# Catenin alpha 1 (CTNNA1), Canis lupus

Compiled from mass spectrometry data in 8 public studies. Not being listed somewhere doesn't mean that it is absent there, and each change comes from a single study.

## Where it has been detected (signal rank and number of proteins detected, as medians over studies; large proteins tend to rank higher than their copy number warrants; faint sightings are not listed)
• mammary tumor | #220 of 2000 (1 study)
• endothelial colony-forming cells | #540 of 7200 (1 study)
• SI-6 cells (Canis lupus familiaris with Influenza A virus) | #450 of 1300 (1 study)
• MDCK cells (Canis lupus familiaris with Influenza A virus) | #500 of 1300 (1 study)

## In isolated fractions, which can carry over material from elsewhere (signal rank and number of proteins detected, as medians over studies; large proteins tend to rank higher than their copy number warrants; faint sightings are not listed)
• MDCK cells, extracellular vesicles | #72 of 680 (2 studies, 66 to 78)
• distal colon, mucus | #260 of 3600 (1 study)
• proximal colon, mucus | #300 of 3200 (1 study)
• jejunum, mucus | #320 of 3500 (1 study)
• cecum, mucus | #340 of 2700 (1 study)
• ileum, mucus | #390 of 3100 (1 study)
• duodenum, mucus | #440 of 3300 (1 study)
• dog uterine stromal cells, extracellular vesicles | #420 of 2200 (1 study)

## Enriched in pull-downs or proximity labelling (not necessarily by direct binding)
• BirA*-Afadin fusions vs BirA* alone [streptavidin pull-downs of biotinylated proteins from MDCK T23 cells]: 15x (n=2)